# Rattus norvegicus Mettl15 (Methyltransferase like 15)

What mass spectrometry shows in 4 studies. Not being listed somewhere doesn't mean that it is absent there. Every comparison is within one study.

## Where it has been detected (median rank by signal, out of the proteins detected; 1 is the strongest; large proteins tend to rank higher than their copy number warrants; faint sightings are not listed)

- atrial cardiomyocytes | no. 3100 of 4400 (1 study)
- kidney tubules | no. 4100 of 5900 (1 study)
- INS-1E cells | no. 7100 of 10000 (1 study)

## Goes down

- 7-day myotubes vs undifferentiated myoblasts, in membrane-enriched fraction of rat L6 myoblast cell line differentiated into myotubes: 1.4-fold (n=3)